# PE 18:0_22:3

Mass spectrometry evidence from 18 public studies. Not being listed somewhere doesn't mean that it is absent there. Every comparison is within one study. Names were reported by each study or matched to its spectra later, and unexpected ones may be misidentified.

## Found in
  liver (Mus musculus) [3 studies]
  MIA PaCa-2 cells (Homo sapiens) [2 studies]
  PANC-1 cells (Homo sapiens) [2 studies]
  right ventricle (Ovis aries) [2 studies]
  HEK293 cells (Homo sapiens) [1 study]
  iPSC-derived cardiomyocytes (Homo sapiens) [1 study]
  A549 cells (Homo sapiens) [1 study]
  A549 cells (Homo sapiens with Rickettsia parkeri) [1 study]
  U2OS cells (Homo sapiens) [1 study]
  subcutaneous adipocytes (Homo sapiens) [1 study]
  Hep3B cells (Homo sapiens) [1 study]
  retina (Mus musculus) [1 study]
  embryonic fibroblasts (Mus musculus) [1 study]
  lung airways (Mus musculus) [1 study]
  liver tumor (Mus musculus) [1 study]
  bone marrow-derived macrophages (Mus musculus) [1 study]
  brain (Mus musculus) [1 study]

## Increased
  LPS plus IFNγ vs untreated, in bone marrow-derived macrophages from mice: 2.6x (n=4)